## Cell division control protein 42 homolog (cdc42) in Danio rerio [Q52WY2]

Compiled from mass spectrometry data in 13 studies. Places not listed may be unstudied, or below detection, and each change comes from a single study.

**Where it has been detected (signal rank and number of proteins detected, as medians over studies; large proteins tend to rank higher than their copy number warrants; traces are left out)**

* telencephalon [#260 of 700 (1 study)]
* sperm [#760 of 4700 (1 study)]
* medulla oblongata [#290 of 580 (1 study)]
* endothelial cells [#540 of 2000 (1 study)]
* embryo [#1000 of 5700 (2 studies, 810 to 1200)]
* tectum and habenula [#360 of 720 (1 study)]
* PAC2 cells [#1100 of 6400 (1 study)]
* larval trunk [#1100 of 5700 (1 study)]
* ventricle [#1300 of 5000 (1 study)]
* atrium [#1300 of 5300 (1 study)]
* heart atrium [#550 of 830 (1 study)]
* eye [#1100 of 2700 (1 study)]
* larva [#1600 of 6000 (1 study)]
* liver [#1800 of 5200 (1 study)]

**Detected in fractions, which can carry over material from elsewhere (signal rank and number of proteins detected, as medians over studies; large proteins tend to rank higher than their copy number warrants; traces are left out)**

* skeletal muscle, mitochondria [#300 of 1100 (1 study)]